== Fam171b, Family with sequence similarity 171, member B, Rattus norvegicus ==

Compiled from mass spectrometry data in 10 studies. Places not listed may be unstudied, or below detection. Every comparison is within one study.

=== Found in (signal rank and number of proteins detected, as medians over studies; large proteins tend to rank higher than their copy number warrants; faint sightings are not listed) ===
medial prefrontal cortex [rank 2100 of 4500 (1 study)]
frontal cortex [rank 2400 of 5800 (2 studies, 2300 to 2500)]
medial amygdala [rank 2500 of 4500 (1 study)]
nucleus accumbens [rank 3000 of 5900 (2 studies, 2800 to 3200)]
hippocampus [rank 4000 of 8000 (3 studies, 2900 to 4400)]
spinal cord [rank 4800 of 7100 (1 study)]

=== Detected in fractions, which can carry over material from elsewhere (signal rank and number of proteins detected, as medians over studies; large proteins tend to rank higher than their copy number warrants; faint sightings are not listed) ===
frontal cortex, synaptosomes [rank 2000 of 6700 (1 study)]

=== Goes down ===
membrane-enriched fraction of rat L6 myoblast cell line differentiated into myotubes | 1 day of differentiation vs undifferentiated myoblasts | 1.4× (n=3)
membrane-enriched fraction of rat L6 myoblast cell line differentiated into myotubes | 3 days of differentiation vs undifferentiated myoblasts | 1.4× (n=3)